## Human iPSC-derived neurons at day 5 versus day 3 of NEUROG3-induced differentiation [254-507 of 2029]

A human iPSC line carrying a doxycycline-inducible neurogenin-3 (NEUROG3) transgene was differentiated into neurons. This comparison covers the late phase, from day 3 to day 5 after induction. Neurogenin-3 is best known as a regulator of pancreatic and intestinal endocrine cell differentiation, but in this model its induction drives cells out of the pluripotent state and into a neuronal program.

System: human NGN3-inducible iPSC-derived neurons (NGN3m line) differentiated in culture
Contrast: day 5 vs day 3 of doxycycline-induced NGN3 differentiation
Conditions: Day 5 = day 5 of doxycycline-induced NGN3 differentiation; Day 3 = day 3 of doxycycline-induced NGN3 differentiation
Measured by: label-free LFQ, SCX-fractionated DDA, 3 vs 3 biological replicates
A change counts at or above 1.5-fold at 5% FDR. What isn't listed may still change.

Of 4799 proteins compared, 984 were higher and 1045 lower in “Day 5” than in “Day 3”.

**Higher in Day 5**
PDZRN3 – E3 ubiquitin-protein ligase PDZRN3	4.5×, 2/2 agree
ACSL1 – Long-chain-fatty-acid--CoA ligase 1	4.4×, 3/3 agree
NEFM – Neurofilament medium polypeptide	4.3×, 3/3 agree
CCDC88A – Girdin	4.3×, 3/3 agree
ATP8A1 – Phospholipid-transporting ATPase IA	4.3×, 3/3 agree
PLEC – Plectin	4.2×, 3/3 agree
SYT1 – Synaptotagmin-1	4.2×, 3/3 agree
DCX – Doublecortin	4.2×, 3/3 agree
WDR47 – WD repeat-containing protein 47	4.1×, 3/3 agree
ATL1 – Atlastin-1	4.1×, 3/3 agree
CADPS – Calcium-dependent secretion activator 1	4.1×, 3/3 agree
NEO1 – Neogenin	4×, 3/3 agree
NAPB – Beta-soluble NSF attachment protein	4×, 3/3 agree
BICD1 – Protein bicaudal D homolog 1	4×, 3/3 agree
CACNA2D1 – Voltage-dependent calcium channel subunit alpha-2/delta-1	4×, 3/3 agree
SNX18 – Sorting nexin-18	3.9×, 3/3 agree
DPYSL4 – Dihydropyrimidinase-related protein 4	3.9×, 3/3 agree
NDRG4 – Protein NDRG4	3.9×, 3/3 agree
ATP2B2 – Plasma membrane calcium-transporting ATPase 2	3.8×, 3/3 agree
DPYSL5 – Dihydropyrimidinase-related protein 5	3.8×, 3/3 agree
NEFL – Neurofilament light polypeptide	3.8×, 3/3 agree
ANK1 – Ankyrin-1	3.8×, 3/3 agree
COMT – Catechol O-methyltransferase	3.8×, 3/3 agree
FARP1 – FERM, ARHGEF and pleckstrin domain-containing protein 1	3.8×, 3/3 agree
PTPRS – Receptor-type tyrosine-protein phosphatase S	3.8×, 3/3 agree
ATP2B4 – Plasma membrane calcium-transporting ATPase 4	3.7×, 3/3 agree
PLEKHA6 – Pleckstrin homology domain-containing family A member 6	3.7×, 3/3 agree
MTFR1L – Mitochondrial fission regulator 1-like	3.7×, 3/3 agree
FMN2 – Formin-2	3.7×, 3/3 agree
PLEKHA5 – Pleckstrin homology domain-containing family A member 5	3.7×, 3/3 agree
CASP3 – Caspase-3	3.6×, 3/3 agree
DYSF – Dysferlin	3.6×, 3/3 agree
VAMP2 – Vesicle-associated membrane protein 2	3.6×, 3/3 agree
GPM6B – Glycoprotein M6B	3.6×, 3/3 agree
PDZD11 – PDZ domain-containing protein 11	3.6×, 3/3 agree
RTN4 – Reticulon-4	3.5×, 3/3 agree
CTNNA2 – Catenin alpha-2	3.5×, 3/3 agree
LRCH1 – Leucine-rich repeat and calponin homology domain-containing protein 1	3.5×, 3/3 agree
CADM2 – Cell adhesion molecule 2	3.5×, 3/3 agree
HELZ2 – 3'-5' exoribonuclease HELZ2	3.4×, 3/3 agree
KHDRBS3 – KH domain-containing, RNA-binding, signal transduction-associated protein 3	3.3×, 3/3 agree
ALDH1L2 – Mitochondrial 10-formyltetrahydrofolate dehydrogenase	3.3×, 3/3 agree
SBF1 – Myotubularin-related protein 5	3.3×, 3/3 agree
SNX30 – Sorting nexin-30	3.3×, 2/2 agree
ABHD6 – Monoacylglycerol lipase ABHD6	3.3×, 3/3 agree
ACOX1 – Peroxisomal acyl-coenzyme A oxidase 1	3.3×, 3/3 agree
PLCB4 – 1-phosphatidylinositol 4,5-bisphosphate phosphodiesterase beta-4	3.3×, 3/3 agree
SLC44A2 – Choline transporter-like protein 2	3.3×, 3/3 agree
TBC1D24 – TBC1 domain family member 24	3.3×, 3/3 agree
GPRIN3 – G protein-regulated inducer of neurite outgrowth 3	3.3×, 3/3 agree
BAZ2B – Bromodomain adjacent to zinc finger domain protein 2B	3.3×, 3/3 agree
IGSF3 – Immunoglobulin superfamily member 3	3.2×, 3/3 agree
RBM4B – RNA-binding protein 4B	3.2×, 3/3 agree
SLC12A9 – Solute carrier family 12 member 9	3.2×, 3/3 agree
CTBP1 – C-terminal-binding protein 1	3.2×, 3/3 agree
ITGA7 – Integrin alpha-7	3.2×, 3/3 agree
GNAS – Guanine nucleotide-binding protein G(s) subunit alpha isoforms XLas	3.2×, 3/3 agree
LAMA5 – Laminin subunit alpha-5	3.2×, 3/3 agree
RIMS4 – Regulating synaptic membrane exocytosis protein 4	3.1×, 3/3 agree
MYCBP2 – E3 ubiquitin-protein ligase MYCBP2	3.1×, 3/3 agree
TUBB2B – Tubulin beta-2B chain	3.1×, 3/3 agree
DOCK11 – Dedicator of cytokinesis protein 11	3.1×, 3/3 agree
MAP7D1 – MAP7 domain-containing protein 1	3.1×, 3/3 agree
CDC42EP4 – Cdc42 effector protein 4	3.1×, 3/3 agree

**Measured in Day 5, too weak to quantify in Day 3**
CADM4 – Cell adhesion molecule 4	3/3 replicates
CNNM2 – Metal transporter CNNM2	3/3 replicates
SNAP25 – Synaptosomal-associated protein 25	3/3 replicates
TRHDE – Thyrotropin-releasing hormone-degrading ectoenzyme	3/3 replicates
GPSM2 – G-protein-signaling modulator 2	3/3 replicates
ING4 – Inhibitor of growth protein 4	3/3 replicates
BRPF1 – Peregrin	3/3 replicates
MRPL30 – Large ribosomal subunit protein uL30m	3/3 replicates
EEIG2 – EEIG family member 2	3/3 replicates
CALCRL – Calcitonin gene-related peptide type 1 receptor	3/3 replicates
TNC – Tenascin	3/3 replicates
FAT3 – Protocadherin Fat 3	3/3 replicates
RIPOR1 – Rho family-interacting cell polarization regulator 1	3/3 replicates
ADGRL3 – Adhesion G protein-coupled receptor L3	3/3 replicates
NELL1 – Protein kinase C-binding protein NELL1	3/3 replicates
LINGO1 – Leucine-rich repeat and immunoglobulin-like domain-containing nogo receptor-interacting protein 1	3/3 replicates
CCDC92 – Coiled-coil domain-containing protein 92	3/3 replicates
HID1 – Protein HID1	3/3 replicates
AGPAT4 – 1-acyl-sn-glycerol-3-phosphate acyltransferase delta	3/3 replicates
CRIP2 – Cysteine-rich protein 2	3/3 replicates
NRP1 – Neuropilin-1	3/3 replicates
PPM1E – Protein phosphatase 1E	3/3 replicates
GIPC1 – PDZ domain-containing protein GIPC1	3/3 replicates
UNC5C – Netrin receptor UNC5C	3/3 replicates
CDS2 – Phosphatidate cytidylyltransferase 2	3/3 replicates
PRKG2 – cGMP-dependent protein kinase 2	3/3 replicates
MAPK8IP2 – C-Jun-amino-terminal kinase-interacting protein 2	3/3 replicates
CACNB1 – Voltage-dependent L-type calcium channel subunit beta-1	3/3 replicates
GRM2 – Metabotropic glutamate receptor 2	3/3 replicates
PYGM – Glycogen phosphorylase, muscle form	3/3 replicates
SNAP91 – Clathrin coat assembly protein AP180	3/3 replicates
TMEM126A – Transmembrane protein 126A	3/3 replicates
AKT1 – RAC-alpha serine/threonine-protein kinase	3/3 replicates
PTDSS2 – Phosphatidylserine synthase 2	3/3 replicates
C2CD2L – Phospholipid transfer protein C2CD2L	3/3 replicates
ABHD11 – sn-1-specific diacylglycerol lipase ABHD11	3/3 replicates
CLCN6 – H(+)/Cl(-) exchange transporter 6	3/3 replicates
SVIP – Small VCP/p97-interacting protein	3/3 replicates
GGT7 – Glutathione hydrolase 7	3/3 replicates
GNAZ – Guanine nucleotide-binding protein G(z) subunit alpha	3/3 replicates
RNF7 – RING-box protein 2	3/3 replicates
HMBOX1 – Homeobox-containing protein 1	3/3 replicates
TMTC2 – Protein O-mannosyl-transferase TMTC2	3/3 replicates
SCAMP4 – Secretory carrier-associated membrane protein 4	3/3 replicates
CTNND2 – Catenin delta-2	3/3 replicates
DCLK1 – Serine/threonine-protein kinase DCLK1	3/3 replicates
TECPR1 – Tectonin beta-propeller repeat-containing protein 1	3/3 replicates
PRUNE2 – Protein prune homolog 2	3/3 replicates
PGAP1 – GPI inositol-deacylase	3/3 replicates
MDGA1 – MAM domain-containing glycosylphosphatidylinositol anchor protein 1	3/3 replicates
SFXN2 – Sideroflexin-2	3/3 replicates
KLHL7 – Kelch-like protein 7	3/3 replicates
GRAMD4 – GRAM domain-containing protein 4	3/3 replicates
MVB12B – Multivesicular body subunit 12B	3/3 replicates
GFRA2 – GDNF family receptor alpha-2	3/3 replicates
C19orf47 – Uncharacterized protein C19orf47	3/3 replicates
CA4 – Carbonic anhydrase 4	3/3 replicates
LPCAT3 – Lysophospholipid acyltransferase 5	3/3 replicates
ELAPOR2 – Endosome/lysosome-associated apoptosis and autophagy regulator family member 2	3/3 replicates
ARHGAP21 – Rho GTPase-activating protein 21	3/3 replicates
MAP6 – Microtubule-associated protein 6	3/3 replicates
TRMT61B – tRNA (adenine(58)-N(1))-methyltransferase, mitochondrial	3/3 replicates
PPFIA3 – Liprin-alpha-3	3/3 replicates

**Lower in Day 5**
SMYD5 – Protein-lysine N-trimethyltransferase SMYD5	3.1×, 2/2 agree
PTMA – Prothymosin alpha	3×, 3/3 agree
KIF4A – Chromosome-associated kinesin KIF4A	3×, 3/3 agree
TAGLN – Transgelin	3×, 3/3 agree
HMBS – Porphobilinogen deaminase	3×, 3/3 agree
PHAX – Phosphorylated adapter RNA export protein	2.9×, 2/2 agree
CREBBP – CREB-binding protein	2.9×, 3/3 agree
NDRG1 – Protein NDRG1	2.9×, 3/3 agree
NQO2 – Ribosyldihydronicotinamide dehydrogenase [quinone]	2.9×, 3/3 agree
TXN – Thioredoxin	2.9×, 3/3 agree
CNN2 – Calponin-2	2.9×, 3/3 agree
REXO2 – Oligoribonuclease, mitochondrial	2.9×, 3/3 agree
DNMT1 – DNA (cytosine-5)-methyltransferase 1	2.9×, 3/3 agree
PLK1 – Serine/threonine-protein kinase PLK1	2.9×, 3/3 agree
OGFOD1 – Prolyl 3-hydroxylase OGFOD1	2.9×, 3/3 agree
COL1A1 – Collagen alpha-1(I) chain	2.9×, 2/2 agree
CCNB1 – G2/mitotic-specific cyclin-B1	2.8×, 3/3 agree
TP53I3 – Quinone oxidoreductase PIG3	2.8×, 3/3 agree
ARK2N – Protein ARK2N	2.8×, 2/2 agree
POLE3 – DNA polymerase epsilon subunit 3	2.8×, 3/3 agree
PLS3 – Plastin-3	2.8×, 3/3 agree
TXLNG – Gamma-taxilin	2.8×, 2/2 agree
PPP1R14A – Protein phosphatase 1 regulatory subunit 14A	2.8×, 3/3 agree
NCOR2 – Nuclear receptor corepressor 2	2.8×, 3/3 agree
DNAJC9 – DnaJ homolog subfamily C member 9	2.8×, 3/3 agree
APIP – Methylthioribulose-1-phosphate dehydratase	2.8×, 3/3 agree
PDLIM4 – PDZ and LIM domain protein 4	2.8×, 3/3 agree
DUT – Deoxyuridine 5'-triphosphate nucleotidohydrolase, mitochondrial	2.8×, 3/3 agree
KIF20B – Kinesin-like protein KIF20B	2.8×, 2/2 agree
JPT2 – Jupiter microtubule associated homolog 2	2.8×, 3/3 agree
IPO11 – Importin-11	2.8×, 3/3 agree
SSNA1 – Microtubule nucleation factor SSNA1	2.8×, 3/3 agree
CMTR1 – Cap-specific mRNA (nucleoside-2'-O-)-methyltransferase 1	2.8×, 3/3 agree
SMAP – Small acidic protein	2.8×, 3/3 agree
SAE1 – SUMO-activating enzyme subunit 1	2.7×, 3/3 agree
HDGF – Hepatoma-derived growth factor	2.7×, 3/3 agree
GABPA – GA-binding protein alpha chain	2.7×, 3/3 agree
YJU2 – Splicing factor YJU2	2.7×, 3/3 agree
UBE2V1 – Ubiquitin-conjugating enzyme E2 variant 1	2.7×, 3/3 agree
SLC33A1 – Acetyl-coenzyme A transporter 1	2.7×, 2/2 agree
POLD1 – DNA polymerase delta catalytic subunit	2.7×, 3/3 agree
RPIA – Ribose-5-phosphate isomerase	2.7×, 3/3 agree
DHPS – Deoxyhypusine synthase	2.7×, 3/3 agree
RB1 – Retinoblastoma-associated protein	2.7×, 3/3 agree
MCM2 – DNA replication licensing factor MCM2	2.7×, 3/3 agree
BZW1 – eIF5-mimic protein 2	2.7×, 3/3 agree
GINS2 – DNA replication complex GINS protein PSF2	2.6×, 3/3 agree
DUS3L – tRNA-dihydrouridine(47) synthase [NAD(P)(+)]-like	2.6×, 2/2 agree
INPP1 – Inositol polyphosphate 1-phosphatase	2.6×, 3/3 agree
L1RE1 – LINE-1 retrotransposable element ORF1 protein	2.6×, 2/2 agree
PNPO – Pyridoxine-5'-phosphate oxidase	2.6×, 3/3 agree
MCM6 – DNA replication licensing factor MCM6	2.6×, 3/3 agree
ANK3 – Ankyrin-3	2.6×, 2/2 agree
DNAJC8 – DnaJ homolog subfamily C member 8	2.6×, 3/3 agree
CDCA8 – Borealin	2.6×, 3/3 agree
ACBD7 – Acyl-CoA-binding domain-containing protein 7	2.6×, 2/2 agree
USP28 – Ubiquitin carboxyl-terminal hydrolase 28	2.6×, 2/2 agree
PDCD4 – Programmed cell death protein 4	2.6×, 3/3 agree
ARID3A – AT-rich interactive domain-containing protein 3A	2.6×, 3/3 agree
UBXN7 – UBX domain-containing protein 7	2.6×, 3/3 agree
HAT1 – Histone acetyltransferase type B catalytic subunit	2.6×, 3/3 agree
LTA4H – Leukotriene A-4 hydrolase	2.6×, 3/3 agree
TBCA – Tubulin-specific chaperone A	2.6×, 3/3 agree

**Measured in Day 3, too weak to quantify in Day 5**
KHDC4 – KH homology domain-containing protein 4	3/3 replicates
CA2 – Carbonic anhydrase 2	3/3 replicates
DSN1 – Kinetochore-associated protein DSN1 homolog	3/3 replicates
GEMIN6 – Gem-associated protein 6	3/3 replicates
SAAL1 – Protein SAAL1	3/3 replicates
WEE1 – Wee1-like protein kinase	3/3 replicates
C3orf38 – Uncharacterized protein C3orf38	3/3 replicates
CIT – Citron Rho-interacting kinase	3/3 replicates
RXRA – Retinoic acid receptor RXR-alpha	3/3 replicates
MAGEA4 – Melanoma-associated antigen 4	3/3 replicates
SLC35B2 – Adenosine 3'-phospho 5'-phosphosulfate transporter 1	3/3 replicates
LIMD1 – LIM domain-containing protein 1	3/3 replicates
ERBB2 – Receptor tyrosine-protein kinase erbB-2	3/3 replicates
SERGEF – Secretion-regulating guanine nucleotide exchange factor	3/3 replicates
HMMR – Hyaluronan mediated motility receptor	3/3 replicates
CKS1B – Cyclin-dependent kinases regulatory subunit 1	3/3 replicates
TEAD3 – Transcriptional enhancer factor TEF-5	3/3 replicates
RNF25 – E3 ubiquitin-protein ligase RNF25	3/3 replicates
XIRP1 – Xin actin-binding repeat-containing protein 1	3/3 replicates
CENPE – Centromere-associated protein E	3/3 replicates
ECE1 – Endothelin-converting enzyme 1	3/3 replicates
ORC6 – Origin recognition complex subunit 6	3/3 replicates
DUSP12 – Dual specificity protein phosphatase 12	3/3 replicates
AP1S2 – AP-1 complex subunit sigma-2	3/3 replicates
RAD51AP1 – RAD51-associated protein 1	3/3 replicates
RTKN – Rhotekin	3/3 replicates
CDCA2 – Cell division cycle-associated protein 2	3/3 replicates
RAD18 – E3 ubiquitin-protein ligase RAD18	3/3 replicates
SPDL1 – Protein Spindly	3/3 replicates
BUB1 – Mitotic checkpoint serine/threonine-protein kinase BUB1	3/3 replicates
SMARCA2 – SWI/SNF-related matrix-associated actin-dependent regulator of chromatin subfamily A member 2	3/3 replicates
ANAPC5 – Anaphase-promoting complex subunit 5	3/3 replicates
SKP2 – S-phase kinase-associated protein 2	3/3 replicates
KNL1 – Outer kinetochore KNL1 complex subunit KNL1	3/3 replicates
ZWINT – Outer kinetochore KNL1 complex subunit ZWINT	3/3 replicates
MIS12 – Protein MIS12 homolog	3/3 replicates
TIMELESS – Protein timeless homolog	3/3 replicates
FAM171A1 – Protein FAM171A1	3/3 replicates
CEP78 – Centrosomal protein of 78 kDa	3/3 replicates
DDX59 – Probable ATP-dependent RNA helicase DDX59	3/3 replicates
EHD2 – EH domain-containing protein 2	3/3 replicates
NRDE2 – Nuclear exosome regulator NRDE2	3/3 replicates
TTC33 – Tetratricopeptide repeat protein 33	3/3 replicates
OTUD7B – OTU domain-containing protein 7B	3/3 replicates
SPAG5 – Sperm-associated antigen 5	3/3 replicates
CNOT4 – CCR4-NOT transcription complex subunit 4	3/3 replicates
RAB39B – Ras-related protein Rab-39B	3/3 replicates
CDCA5 – Sororin	3/3 replicates
ARHGEF10 – Rho guanine nucleotide exchange factor 10	3/3 replicates
RAD17 – Cell cycle checkpoint protein RAD17	3/3 replicates
BCL10 – B-cell lymphoma/leukemia 10	3/3 replicates
SETD1A – Histone-lysine N-methyltransferase SETD1A	3/3 replicates
MASTL – Serine/threonine-protein kinase greatwall	3/3 replicates
RAD54L2 – Helicase ARIP4	3/3 replicates
MEF2D – Myocyte-specific enhancer factor 2D	3/3 replicates
NT5DC3 – 5'-nucleotidase domain-containing protein 3	3/3 replicates
PACSIN3 – Protein kinase C and casein kinase substrate in neurons protein 3	3/3 replicates
SENP6 – Sentrin-specific protease 6	3/3 replicates
WWC2 – Protein WWC2	3/3 replicates
NSRP1 – Nuclear speckle splicing regulatory protein 1	3/3 replicates
TRIM22 – E3 ubiquitin-protein ligase TRIM22	3/3 replicates
NEUROD4 – Neurogenic differentiation factor 4	3/3 replicates
SORL1 – Sortilin-related receptor	3/3 replicates
KIF14 – Kinesin-like protein KIF14	3/3 replicates